**5567414 (C-1-tetrahydrofolate synthase, cytoplasmic), Aedes aegypti**

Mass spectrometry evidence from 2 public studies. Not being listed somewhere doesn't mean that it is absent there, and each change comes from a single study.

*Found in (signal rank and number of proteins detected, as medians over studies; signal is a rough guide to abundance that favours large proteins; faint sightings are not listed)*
- testis (Aedes aegypti with Wolbachia pipientis): no. 180 of 2400 (1 study)
- adult female: no. 150 of 450 (1 study)
- larva: no. 420 of 860 (1 study)

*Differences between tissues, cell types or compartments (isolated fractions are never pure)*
- early embryo vs testis, in Aedes aegypti: quantified only in testis (n=3)